# Oxygen evolving enhancer protein 3 containing protein (LOC100273120), Zea mays

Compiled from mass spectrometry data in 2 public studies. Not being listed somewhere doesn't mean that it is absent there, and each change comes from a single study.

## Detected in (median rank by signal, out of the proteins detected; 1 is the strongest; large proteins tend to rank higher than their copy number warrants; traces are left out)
leaf | #540 of 1400 (2 studies, 320 to 770)

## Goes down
low nitrogen (10% N) vs high nitrogen (100% N) [leaves of popcorn inbred line P2 (high nitrogen use efficiency) at V6 stage]: 3.1-fold (n=3)
low nitrogen (10% N) vs high nitrogen (100% N) [leaves of popcorn inbred line L80 (low nitrogen use efficiency) at V6 stage]: 2-fold (n=3)
PEG osmotic stress vs control in sensitive line [leaves of popcorn maize seedlings of the osmotic-sensitive inbred line 1877-3]: quantified only in Sensitive control (n=3)